Title: At4g29260 (Acid phosphatase-like protein) in Arabidopsis thaliana

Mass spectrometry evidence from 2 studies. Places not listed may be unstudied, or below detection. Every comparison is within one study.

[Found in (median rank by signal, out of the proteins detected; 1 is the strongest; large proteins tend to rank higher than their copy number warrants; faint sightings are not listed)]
  whole plant — no. 5200 of 10000 (1 study)

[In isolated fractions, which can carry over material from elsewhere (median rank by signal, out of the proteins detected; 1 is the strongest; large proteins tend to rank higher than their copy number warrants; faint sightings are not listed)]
  leaf apoplast, apoplastic fluid (Arabidopsis thaliana with Albugo laibachii) — no. 450 of 2000 (1 study)
  leaf apoplast, apoplastic fluid — no. 440 of 1800 (1 study)
  leaf apoplast, apoplastic fluid (Arabidopsis thaliana with Albugo candida) — no. 610 of 2000 (1 study)